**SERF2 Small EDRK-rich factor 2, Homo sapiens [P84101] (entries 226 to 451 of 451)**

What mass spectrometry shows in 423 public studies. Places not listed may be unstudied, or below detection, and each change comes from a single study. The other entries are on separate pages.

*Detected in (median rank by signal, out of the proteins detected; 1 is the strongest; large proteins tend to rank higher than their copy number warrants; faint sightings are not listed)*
  MCF7 and T47D cells; no. 3900 of 7400 (1 study)
  tonsil; no. 3200 of 5000 (1 study)
  A549 cells (Homo sapiens with Simian adenovirus Y25 with Severe acute respiratory syndrome coronavirus 2); no. 3600 of 6400 (1 study)
  liver metastasis; no. 3800 of 7000 (1 study)
  glioblastoma cells; no. 3900 of 7200 (3 studies, 2100 to 6000)
  DLD-1 cells; no. 4000 of 7800 (4 studies, 3100 to 5400)
  peripheral blood leukemia cells; no. 3400 of 5500 (1 study)
  MV4-11 cells; no. 3900 of 7000 (4 studies, 1200 to 6100)
  Calu-3 cells (Homo sapiens with Severe acute respiratory syndrome coronavirus 2); no. 4000 of 7500 (2 studies, 3900 to 4100)
  cancer cell lines; no. 3900 of 7300 (1 study)
  monocyte-derived macrophages; no. 3300 of 5000 (2 studies, 2900 to 3700)
  pancreatic islets; no. 3200 of 4700 (1 study)
  HEK293 Flp-In cells; no. 4300 of 8400 (1 study)
  synovial membrane; no. 3900 of 7000 (1 study)
  colorectal tumor; no. 4700 of 10000 (1 study)
  BT-20 cells; no. 4300 of 8100 (1 study)
  MAST109 cells; no. 4400 of 8700 (1 study)
  right atrium; no. 3400 of 5200 (1 study)
  induced hepatocytes; no. 3700 of 5900 (1 study)
  head and neck squamous cell carcinoma tumor; no. 4600 of 9200 (1 study)
  dermal microvascular endothelial cells; no. 3900 of 6500 (1 study)
  LNCaP AI cells; no. 3900 of 6700 (1 study)
  cardiac endothelial cells; no. 4400 of 8400 (1 study)
  TEX cells; no. 4000 of 6800 (1 study)
  gastric cancer cell lines; no. 4200 of 7500 (1 study)
  embryonic stem cells; no. 4700 of 9300 (2 studies, 4300 to 5100)
  MelJuSo cells; no. 4000 of 6700 (1 study)
  MOLM-13 cells; no. 4300 of 7600 (2 studies, 3100 to 5500)
  Flp-In 293 cells; no. 4300 of 7700 (1 study)
  TIG-3 cells; no. 4000 of 6700 (1 study)
  VL-17A cells; no. 3900 of 6100 (1 study)
  RD cells; no. 4400 of 7700 (2 studies, 2900 to 5900)
  iPSC-derived myoblasts; no. 3800 of 5700 (1 study)
  ARPE-19 cells; no. 4100 of 6600 (2 studies, 2600 to 5600)
  MEG-01 cells; no. 4300 of 7400 (1 study)
  KM12L4a cells; no. 3800 of 5600 (1 study)
  A549-hACE2 cells; no. 4200 of 6700 (1 study)
  lung adenocarcinoma cells; no. 4300 of 7100 (2 studies, 3100 to 5400)
  pancreatic neuroendocrine neoplasm; no. 4300 of 7000 (1 study)
  OVCAR-8 cells; no. 4200 of 6600 (1 study)
  iPSC-derived neuronal cells; no. 4500 of 7600 (1 study)
  stem cell-derived cerebral organoids; no. 3900 of 5600 (1 study)
  1BR3-hTERT cells; no. 4500 of 7400 (1 study)
  RC-K8 cells; no. 4600 of 7800 (1 study)
  HEL92.1.7 cells; no. 4000 of 5800 (1 study)
  BT-549 cells; no. 4500 of 7500 (1 study)
  LM2 cells; no. 4500 of 7400 (1 study)
  fibroblasts (Homo sapiens with human cytomegalovirus); no. 4300 of 6600 (1 study)
  OCI-Ly1 cells; no. 4800 of 7900 (1 study)
  Mast97 cells; no. 5100 of 8700 (1 study)
  U-87 MG cells; no. 4700 of 7400 (1 study)
  A549-hACE2 cells (Homo sapiens with Severe acute respiratory syndrome coronavirus 2); no. 4500 of 6700 (1 study)
  kidney tubulointerstitium; no. 4600 of 6800 (1 study)
  SW1463 cells; no. 5200 of 8600 (1 study)
  MDA-MB-468 cells; no. 5900 of 11000 (1 study)
  AsPC-1 cells; no. 4600 of 6700 (1 study)
  melanoma; no. 4900 of 7300 (3 studies, 2300 to 5000)
  N/TERT-1 keratinocytes; no. 4800 of 6900 (1 study)
  MIA PaCa-2 cells; no. 5200 of 7800 (2 studies, 4600 to 5900)
  A-498 cells; no. 5100 of 7400 (1 study)
  KCNR cells; no. 5600 of 8700 (1 study)
  KBM-7 cells; no. 5200 of 7500 (1 study)
  SNU-C5 cells; no. 5400 of 8000 (1 study)
  iPSC-derived neural cells; no. 5500 of 8300 (1 study)
  SNU-C5 cells (Homo sapiens with Escherichia coli); no. 5900 of 9100 (1 study)
  1321N1 cells; no. 7200 of 11000 (1 study)

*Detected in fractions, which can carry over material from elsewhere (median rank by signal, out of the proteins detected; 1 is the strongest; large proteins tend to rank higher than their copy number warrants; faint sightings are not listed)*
  HL-60 cells, nucleus; no. 20 of 1900 (1 study)
  SU-DHL-5 cells, chromatin; no. 490 of 3400 (1 study)
  MDA-MB-231 cells, nucleus; no. 810 of 4600 (1 study)
  SW480 cells, culture medium; no. 1000 of 5100 (1 study)
  HEK293 cells, Sarkosyl-soluble fraction; no. 880 of 3300 (1 study)
  MDA-MB-231 cells, membranes; no. 1000 of 4300 (1 study)
  foreskin fibroblasts, cytoplasm; no. 1500 of 5900 (1 study)
  engineered vascular tissue, soluble extract; no. 2200 of 8100 (1 study)

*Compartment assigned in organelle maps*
  nucleus; U2OS cells, HEK293 cells
  cytosol, including cytoskeleton; HCC827 cells, NCI-H322 cells

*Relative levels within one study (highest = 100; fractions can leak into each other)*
  haematopoietic and lymphoid cancer cell lines 100, prostate cancer cell lines 63, kidney cancer cell lines 57, large intestine cancer cell lines 54, down to bone cancer cell lines 15
  SK-BR-3 cells 100, HCC1569 cells 100, LCC2 cells 87, MCF7 cells 75, down to HCC1187 cells 43
  HCC1419 cells 100, T47D cells 91, MCF7 cells 73, SUM149PT cells 66, down to HCC38 cells 42
  MDA-MB-453 cells 100, SUM185PE cells 66, HCC1937 cells 48, HCC1599 cells 47, down to MDA-MB-231 cells 29
  HT-29 cells 100, induced pluripotent stem cells 35, RKO cells 32
  Mono-Mac-6 cells 100, RS4;11 cells 92, EOL-1 cells 86, SKM-1 cells 85, down to HEL92.1.7 cells 16
  G-361 cells 100, SK-MEL-3 cells 34, SH-4 cells 29, RPMI-7951 cells 21, down to A375 cells 14
  LPS141 cells 100, MCF7 cells 88, NCI-H2030 cells 75, SK-MEL-147 cells 60, down to K562 cells 23
  PANC-1 cells 100, HPAC cells 87, SW1990 cells 83, Panc 10.05 cells 73, down to MIA PaCa-2 cells 24
  NCI-H1437 cells culture medium 100, NCI-H1975 cells culture medium 84, NCI-H23 cells culture medium 27
  GIN8 cells 100, GIN31 cells 90, GIN28 cells 71, astrocytes 34
  GIN8 cells membranes 100, GIN31 cells membranes 97, astrocytes membranes 52, GIN28 cells membranes 49
  fractions of neural stem cells: nucleus 100, whole 33, cytosol 22

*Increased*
  gemcitabine plus JNK-IN-8 vs gemcitabine alone — human A375 melanoma cells — 1.7x (n=3)
  NS1 G184R vs NS1 G184 virus (F103/M106 background) — human A549 cells — 1.7x (n=6)
  NS1 G184R vs NS1 G184 virus (dsRNA-binding mutant, F103/M106 background) — human A549 cells — 2.9x (n=6)
  EBV infection (2 days) vs uninfected — primary B cells isolated from human peripheral blood and cultured — 1.8x (n=3)
  1 µM Compound X (18 h) vs DMSO vehicle — primary human intrahepatic cholangiocytes grown in culture — 1.7x (n=3)
  3 µM Compound X (18 h) vs DMSO vehicle — primary human intrahepatic cholangiocytes grown in culture — 1.6x (n=3)
  embryoid bodies vs iPSCs — embryoid bodies differentiated from human hi12 iPSCs vs human hi12 induced pluripotent stem cells — 1.3x (n=3)
  MG132 (from 2 h after infection) vs no MG132, in vaccinia virus infection at 12 h — human HFFF-TERT fibroblasts — 1.8x (n=3)
  hydrogen peroxide (2 h, lysed 24 h later) vs untreated — proliferative early-passage human IMR90 lung fibroblasts — 1.7x (n=3)
  day 4 of differentiation vs day 0 iPSCs — human Ff-I01 iPSCs differentiated into hepatocyte-like cells in 2D culture — 2.2x (n=2)
  day 7 of differentiation vs day 0 iPSCs — human Ff-I01 iPSCs differentiated into hepatocyte-like cells in 2D culture — 1.7x (n=3)
  day 9 of differentiation vs day 0 iPSCs — human Ff-I01 iPSCs differentiated into hepatocyte-like cells in 2D culture — 2.1x (n=3)
  day 11 of differentiation vs day 0 iPSCs — human Ff-I01 iPSCs differentiated into hepatocyte-like cells in 2D culture — 2.8x (n=3); this study has 3 more such comparisons
  FGF2 (24 h) vs control — human MCF-7 breast cancer cells — 1.8x (n=3)
  wild-type FLI1 overexpression vs empty vector — human MEG-01 megakaryoblastic cells — 1.8x (n=4)
  formalin-fixed paraffin-embedded vs fresh frozen preservation — WHO grade I meningioma tumour tissue from patients — 2.1x (n=8)
  signet ring carcinoma cells vs non-cancerous epithelial cells — laser-microdissected cells from formalin-fixed prostate tissue of a patient with signet ring cell carcinoma — 1.8x (n=3)
  10 µM TBBPA vs DMSO (8 days) — in vitro differentiated human SGBS adipocytes — 1.9x (n=4)
  TBXT-inhibiting DARPin D4 vs control DARPin E3_5, both with non-targeting sgRNA — human UM-Chor1 chordoma cells expressing Cas9 — 2.3x (n=3)
  fibroid vs myometrium — uterine fibroid tissue from women undergoing surgery vs uterine myometrium tissue from women undergoing surgery for uterine fibroids — 1.7x (n=39)

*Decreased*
  PeS-9 (4 µM, 48 h) vs DMSO vehicle — human 22Rv1 prostate cancer cells — quantified only in DMSO 48 h (n=3)
  PR8 virus with NS1 F103/M106 infection vs mock — human A549 cells — 1.6x (n=6)
  A. baumannii outer membrane vesicles (100 μg/ml, 3 h) vs PBS — human A549 lung epithelial cells — 2.4x (n=5)
  SARS-CoV-2 infection (24 h) vs mock — human A549-ACE2 cells — 2.5x (n=4)
  tubercidin vs DMSO, SARS-CoV-2 infected — human A549-ACE2 cells — 2x (n=4)
  SARS-CoV-2 infection (24 h) vs uninfected — human A549-ACE2 cells — 1.9x (n=2)
  osteogenic induction for 14 days vs growth medium (day 0), mock control cells — human ASC/TERT1 adipose-derived mesenchymal stem cells carrying an empty vector — 2.1x (n=3)
  BT-549 triple-negative breast cancer cells vs non-tumorigenic MCF-10A cells — human BT-549 breast cancer cells vs human MCF-10A breast epithelial cells — 1.8x (n=9)
  ancestral SARS-CoV-2 (3 days) vs UV-inactivated ancestral virus — human Calu-3 lung adenocarcinoma cells — 1.5x (n=3)
  ancestral SARS-CoV-2 (3 days) vs not infected — human Calu-3 lung adenocarcinoma cells — 1.5x (n=3)
  alpha variant SARS-CoV-2 (3 days) vs not infected — human Calu-3 lung adenocarcinoma cells — 1.6x (n=3)
  alpha variant SARS-CoV-2 (7 days) vs not infected — human Calu-3 lung adenocarcinoma cells — 1.4x (n=3)
  IKKα knockout vs wild type — human colorectal cancer patient-derived organoid cells — 2.3x (n=3)
  cortical organoids (IDMA medium) vs undifferentiated iPSCs — 10-week cortical organoids differentiated from human induced pluripotent stem cells vs human induced pluripotent stem cells (UCLiOO017-A-1 line) — 3.8x (n=3)
  WEHI-092 (10 µM, 6 h) vs DMSO — human DLD-1 colorectal cancer cells — 1.6x (n=5)
  WEHI-092 (6 h) vs DMSO — human DLD-1 colorectal adenocarcinoma cells — 1.6x (n=5)
  embryoid body differentiation vs undifferentiated stem cells — embryoid bodies differentiated from human H9 embryonic stem cells vs human H9 embryonic stem cells — 1.5x (n=3)
  doxycycline-induced EWSR1-FLI1 knockdown vs untreated — human EW-1 Ewing sarcoma cells with doxycycline-inducible EWSR1-FLI1 shRNA — 1.7x (n=3)
  YRDC knockdown vs control knockdown, both in high threonine medium — human GSC456 glioblastoma stem cells — 1.5x (n=4)
  HA-tagged Orf9b expression vs mock, in TOM70 knockdown cells — human HEK293 cells grown on galactose medium — quantified only in KD mock (n=4)
  BI03058451 (1 µM, 24 h) vs DMSO — human HEK293 cells — 9.6x (n=3)
  cycloheximide (100 µg/ml, 24 h) vs DMSO — human HEK293 cells — 7.3x (n=3)
  CC-885 (1 µM, 24 h) vs DMSO — human HEK293 cells — 6.3x (n=3)
  15 µM BI8626 (24 h) vs DMSO vehicle — human HEK293T cells — 2.7x (n=4)
  10-fold excess cysteine vs complete medium (24 h) — human HEK293T cells — 1.6x (n=4)
  MARCHF6 knockout vs non-targeting control — human HEK293T cells — 1.7x (n=3)
  diclofenac plus interleukin-6 vs interleukin-6 alone — human HepG2 hepatoma cells — 2x (n=3)
  diclofenac vs DMSO vehicle — human HepG2 hepatoma cells — 2x (n=3)
  HCMV infection (48 h) vs mock, in wild-type cells — human HFF-1 foreskin fibroblasts — 2.6x (n=4)
  HCMV infection (72 h) vs mock, in wild-type cells — human HFF-1 foreskin fibroblasts — 3.6x (n=4)
  HCMV infection (48 h) vs mock, in ZAP knockout cells — human HFF-1 foreskin fibroblasts — 2.2x (n=4)
  HCMV infection (72 h) vs mock, in ZAP knockout cells — human HFF-1 foreskin fibroblasts — 2.1x (n=4)
  vaccinia virus 12 h vs 18 h mock — human HFFF-TERT fibroblasts — 1.7x (n=3)
  vaccinia virus 18 h vs 18 h mock — human HFFF-TERT fibroblasts — 2.6x (n=3)
  venetoclax-azacitidine resistant subline vs parental — human HL-60 acute myeloid leukemia cells — 1.8x (n=4)
  PHD2 and GSTP1 double knockout vs control — human HT29 colorectal cancer cells — 3x (n=3)
  MERS-CoV infection (24 h) vs mock — human Huh7 hepatoma cells — 2.9x (n=3)
  replicative senescent vs proliferative, both ATP-supplemented — NP-40-soluble fraction of human IMR90 lung fibroblasts — 2.2x (n=4)
  differentiation time point 10 vs time point 1 — human iPSC-derived NGN2-induced glutamatergic neurons — 3.7x (n=2)
  CTL019 CAR-T cells (3 days) vs no CAR-T cells, non-targeting control — human JeKo-1 mantle cell lymphoma cells with CRISPR activation — 5.1x (n=3)
  imatinib-resistant ImR vs parental K562, both drug-free — human K562 chronic myeloid leukemia cells and their imatinib-resistant derivative ImR — 1.5x (n=4)
  imatinib vs untreated in K562 — human K562 chronic myeloid leukemia cells and their imatinib-resistant derivative ImR — 1.8x (n=4)
  triciribine (24 h) vs DMSO (24 h) — human KASUMI-10 acute lymphoblastic leukemia cells — 1.4x (n=4)
  100 nM CG-428 (2 h) vs DMSO — human KM-12 colorectal cancer cells — 1.7x (n=3)
  differentiation day 1 (24 h) vs proliferating myoblasts (day -1) — immortalized human KM155C25 skeletal muscle satellite cells — 1.4x (n=3)
  differentiation day 2 (48 h) vs proliferating myoblasts (day -1) — immortalized human KM155C25 skeletal muscle satellite cells — 1.6x (n=3)
  differentiation day 3 (72 h) vs proliferating myoblasts (day -1) — immortalized human KM155C25 skeletal muscle satellite cells — 1.5x (n=3)
  differentiation day 4 (96 h) vs proliferating myoblasts (day -1) — immortalized human KM155C25 skeletal muscle satellite cells — 1.7x (n=3)
  LNCaP prostate cancer cells vs benign RWPE-1 cells, both in MEM — human LNCaP prostate cancer cells vs human RWPE-1 benign prostate epithelial cells — 2.5x (n=3)
  large cell neuroendocrine carcinoma vs adenocarcinoma — early-stage non-small cell lung cancer tumours — 1.5x (n=10)
  tamoxifen-resistant (TAMR) vs parental, both serum-starved and unstimulated — human MCF7 breast cancer cells — 3.2x (n=3)
  long-term estrogen-deprived (LTED) cells in their own estrogen-free medium vs parental cells in normal medium — human MCF7 breast cancer cells — 1.7x (n=3)
  tamoxifen-resistant (TAMR) cells with 4-hydroxytamoxifen vs parental cells in normal medium — human MCF7 breast cancer cells — 1.6x (n=3)
  palbociclib (7 days) vs DMSO, in serum-containing medium — human MDA-MB-231 breast cancer cells — 2.3x (n=2)
  palbociclib (7 days) vs DMSO, serum-free medium for the last 24 h — human MDA-MB-231 breast cancer cells — 1.7x (n=3)
  TR-57 (150 nM, 48 h) vs DMSO vehicle — human MDA-MB-231 triple-negative breast cancer cells — 1.8x (n=11)
  radioresistant vs parental (radiosensitive) — human MDA-MB-231 triple-negative breast cancer cells — 1.5x (n=3)
  JPH203 vs untreated — human MIA PaCa-2 pancreatic cancer cells — 1.4x (n=3)
  E14 (1 µM, 18 h) vs DMSO — human MM.1S multiple myeloma cells — 2.9x (n=4)
  100 nM crenolanib vs DMSO control — human MOLM-14 acute myeloid leukemia cells — 1.7x (n=3)
  crenolanib plus HPI-1 combination vs DMSO control — human MOLM-14 acute myeloid leukemia cells — 1.4x (n=3)
  LPS (100 ng/ml, 4 h) vs unstimulated — CD14+ monocytes purified from human peripheral blood and cultured 4 h in RPMI with 5% FCS — 2.2x (n=5)
  M1 polarization (LPS + IFN-gamma) vs M2 polarization (IL-4 + IL-13) — in vitro polarized macrophages derived from blood monocytes of healthy donors — 4.2x (n=3)
  IFN-γ (24 h) vs no IFN-γ, both with negative control siRNA — human NCI-H1944 lung adenocarcinoma cells — 1.5x (n=3)
  IFN-γ (48 h) vs no IFN-γ, both with negative control siRNA — human NCI-H1944 lung adenocarcinoma cells — 1.6x (n=3)
  IFN-γ (24 h) vs no IFN-γ, both with PTP4A1 siRNA — human NCI-H1944 lung adenocarcinoma cells — 1.7x (n=3)
  IFN-γ (48 h) vs no IFN-γ, both with PTP4A1 siRNA — human NCI-H1944 lung adenocarcinoma cells — 1.4x (n=3)
  vvDD-IL15 vaccinia virus infection vs mock — human PANC-1 pancreatic carcinoma cells — 1.3x (n=4)
  PRLX-93936 (500 nM, 10 h) vs DMSO — human PANC-1 pancreatic cancer cells — 2.6x (n=3)
  compound T (48 h) vs DMSO — human PC3 cells — 3.9x (n=3)
  hypoxia (1% O2, 24 h) vs normoxia (20% O2, 24 h) — primary proximal tubular epithelial cells cultured from human kidney — 1.5x (n=3)
  day 3 vs day 0 of neuronal induction, 2D culture — human ReNcell neural stem cells differentiated into neurons — 1.4x (n=2)
  day 8 vs day 0 of neuronal induction, 2D culture — human ReNcell neural stem cells differentiated into neurons — 1.6x (n=2)
  day 18 vs day 0 of neuronal induction, 2D culture — human ReNcell neural stem cells differentiated into neurons — 2.3x (n=2)
  day 8 vs day 0 of neuronal induction, 3D culture — human ReNcell neural stem cells differentiated into neurons — 2.1x (n=2)
  day 18 vs day 0 of neuronal induction, 3D culture — human ReNcell neural stem cells differentiated into neurons — 2.6x (n=2)
  palbociclib alone (enlarged) vs palbociclib plus Torin1 for 6 days — human RPE1 cells arrested in G1 with palbociclib — 1.8x (n=3)
  enlarged cells vs contact-inhibited cells, both in palbociclib for 6 days — human RPE1 cells arrested in G1 with palbociclib — 1.6x (n=3)
  KSFM vs MEM culture medium in RWPE-1 cells — human RWPE-1 benign prostate epithelial cells — 2.3x (n=3)
  CTCF degradation by IAA (48 h) vs untreated — human SEM B-cell acute lymphoblastic leukemia cells carrying an auxin-inducible degron on CTCF — 1.3x (n=3)
  retinoic acid in 10% FBS for 6 days vs undifferentiated — human SH-SY5Y neuroblastoma cells — 1.5x (n=3)
  differentiation for 10 days vs undifferentiated, wild type — human SH-SY5Y neuroblastoma cells — 1.7x (n=3)
  4 days vs 0 min of differentiation — human pluripotent stem cells differentiating into cerebral organoids — 1.5x (n=4)
  8 days vs 0 min of differentiation — human pluripotent stem cells differentiating into cerebral organoids — 1.5x (n=4)
  Semliki Forest virus infection vs mock — human THP-1 cells — 3.1x (n=4)
  DON vs untreated — human U1 promonocytic cells latently infected with HIV-1 — 3.3x (n=3)
  DON plus prostratin vs untreated — human U1 promonocytic cells latently infected with HIV-1 — 2.7x (n=3)
  temozolomide for 3 days vs untreated — human U251 glioblastoma cells under continuous temozolomide treatment — 1.8x (n=5)
  temozolomide for 6 days vs untreated — human U251 glioblastoma cells under continuous temozolomide treatment — 1.8x (n=5)
  TNF plus Smac mimetic plus IDN-6556 (3 h) vs untreated — culture supernatant of human U937 cells — 5.3x (n=4)
  DON vs untreated — human U937 promonocytic cells — 4.2x (n=3)
  DON plus prostratin vs untreated — human U937 promonocytic cells — 3.6x (n=3)
  100 mM ethanol for 48 h vs untreated — human VL-17A cells (HepG2 derivative overexpressing alcohol dehydrogenase and CYP2E1) — 1.6x (n=5)

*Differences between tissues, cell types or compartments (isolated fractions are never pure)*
  nucleus vs cytosol, resting cells — Homo sapiens CD4+ T cells — 1.5x higher (n=3)
  cultured fibroblasts vs cultured keratinocytes — Homo sapiens — 2.7x higher (n=5)
  nuclear vs cytoplasmic fraction, mock-infected — Homo sapiens foreskin fibroblasts — 4x lower (n=3)
  immortalized HCMEC/D3 cells vs primary HBMVEC — Homo sapiens — 1.6x higher (n=3)
  nuclear fraction vs cytoplasmic fraction — Homo sapiens HEK293F cells — quantified only in cytoplasm input (n=4)
  HT-29 cells vs iPSCs — Homo sapiens — 2.8x higher (n=3)
  nucleus vs whole cell input — human neural stem cells — 2.9x higher (n=4)
  nucleus vs cytosol — human neural stem cells — 4.3x higher (n=4)
  hSYN1::dTomato+ neurons vs SOX2::EGFP+ progenitors at day 60 — Homo sapiens — 2x lower (n=3)
  hSYN1::dTomato+ neurons vs SOX2::EGFP+ progenitors at day 90 — Homo sapiens — 1.6x lower (n=3)
  hSYN1::dTomato+ neurons vs SOX2::EGFP+ progenitors at day 120 — Homo sapiens — 1.7x lower (n=3)

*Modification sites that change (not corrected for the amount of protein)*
  K47 acetylation (P84101): KANSL2 knockout vs wild type — human JJN3 multiple myeloma cells — 1.4x higher (n=4)
  S19 phosphorylation (P84101): 30 min anti-IgM stimulation vs unstimulated, both with DMSO solvent — human BL-2 Burkitt lymphoma cells — 2.4x higher (n=2)
  S19 phosphorylation (P84101): USP7 inhibitor (2 h) vs untreated — human retinal pigment epithelial cells — 1.9x higher (n=3)
  S19 phosphorylation (P84101): USP7 inhibitor (4 h) vs untreated — human retinal pigment epithelial cells — 2x higher (n=2)
  S19 phosphorylation (P84101): okadaic acid vs untreated — human retinal pigment epithelial cells — 1.4x higher (n=3)
  S21 phosphorylation (P84101): 30 min anti-IgM stimulation vs unstimulated, both with DMSO solvent — human BL-2 Burkitt lymphoma cells — 2.9x higher (n=2)
  S21 phosphorylation (P84101): USP7 inhibitor (2 h) vs untreated — human retinal pigment epithelial cells — 1.9x higher (n=3)
  S21 phosphorylation (P84101): USP7 inhibitor (4 h) vs untreated — human retinal pigment epithelial cells — 2.1x higher (n=2)
  S21 phosphorylation (P84101): okadaic acid vs untreated — human retinal pigment epithelial cells — 1.3x higher (n=3)
  S21 phosphorylation (P84101): soluble Siglec-9 glycopolypeptide vs vehicle, both with LPS for 5 min — CMAS knockout THP-1 macrophages stimulated with LPS — 3.7x lower (n=3)
  S21 phosphorylation (P84101): lipid-tethered Siglec-9 glycopolypeptide vs vehicle, both with LPS for 5 min — CMAS knockout THP-1 macrophages stimulated with LPS — 3.8x lower (n=3)
  S41 phosphorylation (P84101): 30 min anti-IgM stimulation vs unstimulated, both with DMSO solvent — human BL-2 Burkitt lymphoma cells — 1.6x higher (n=2)
  S41 phosphorylation (P84101): okadaic acid vs untreated — human retinal pigment epithelial cells — 4x higher (n=3)